== Proteins co-immunoprecipitated with wild-type Armitage from DTME-crosslinked Drosophila melanogaster ovaries ==

Armitage (Armi) is an RNA helicase of the piRNA pathway that silences transposons in the Drosophila germline. Ovaries expressing tagged wild-type Armi were crosslinked with DTME, a cleavable thiol-reactive crosslinker that stabilizes transient complexes, and Armi was immunoprecipitated. A control pull-down was done in parallel from ovaries without tagged Armi, and proteins were compared by spectral counting.

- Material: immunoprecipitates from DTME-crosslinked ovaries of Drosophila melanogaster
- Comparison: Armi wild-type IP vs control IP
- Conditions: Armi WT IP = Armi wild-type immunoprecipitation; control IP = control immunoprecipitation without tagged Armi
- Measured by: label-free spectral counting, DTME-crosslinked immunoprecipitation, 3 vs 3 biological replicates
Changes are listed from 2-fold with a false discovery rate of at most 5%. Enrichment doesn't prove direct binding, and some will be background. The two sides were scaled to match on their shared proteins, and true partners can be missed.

Of 1431 proteins tested, 6 were enriched.

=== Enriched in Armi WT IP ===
Probable RNA helicase armi (armi) [Q6J5K9]: 44x; Ubiquitin carboxyl-terminal hydrolase 16/45 (Usp16-45) [Q9W4C3]: 4.1x; E3 ubiquitin-protein ligase Ufd4 (Ufd4) [Q9VL06]: 3.1x; Protein aubergine (aub) [O76922]: 2.4x.

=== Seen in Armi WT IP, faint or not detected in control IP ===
Putative ATP-dependent RNA helicase SoYb (SoYb) [Q9VL52]: 3/3 replicates; GH09064p (Gasz) [Q7K5K0]: 3/3 replicates.

Besides the bait, the enriched proteins include the piRNA factors Aubergine, SoYb and Gasz. Aubergine acts in nuage, and Gasz sits on the mitochondrial outer membrane, which fits Armi linking these two sites.